Title: HMGN2 (Non-histone chromosomal protein HMG-17) in Gallus gallus

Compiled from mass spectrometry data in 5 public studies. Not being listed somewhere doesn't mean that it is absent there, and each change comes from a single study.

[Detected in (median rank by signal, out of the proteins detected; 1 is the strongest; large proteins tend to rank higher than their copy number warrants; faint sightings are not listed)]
skeletal muscle; #280 of 1000 (1 study)
liver; #450 of 1200 (1 study)
chondrogenic micromass culture; #1100 of 5900 (1 study)
bursa of Fabricius (Gallus gallus with Reticuloendotheliosis virus); #1600 of 5600 (1 study)

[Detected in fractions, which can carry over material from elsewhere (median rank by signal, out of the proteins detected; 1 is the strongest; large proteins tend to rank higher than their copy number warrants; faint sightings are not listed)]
DT40 cells, chromatin; #56 of 4200 (1 study)

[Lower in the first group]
day 15 vs day 1 of chondrogenic culture [chondrogenic micromass cultures from chicken embryonic limb bud chondroprogenitor cells]: 4.2x (n=3)
day 6 vs day 1 of chondrogenic culture [chondrogenic micromass cultures from chicken embryonic limb bud chondroprogenitor cells]: 1.7x (n=3)

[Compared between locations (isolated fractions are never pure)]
migrasomes (collagen) vs cell body [Gallus gallus embryo cells]: 3.3x lower (n=3)
migrasomes (trypsin) vs cell body [Gallus gallus embryo cells]: 3.5x lower (n=2)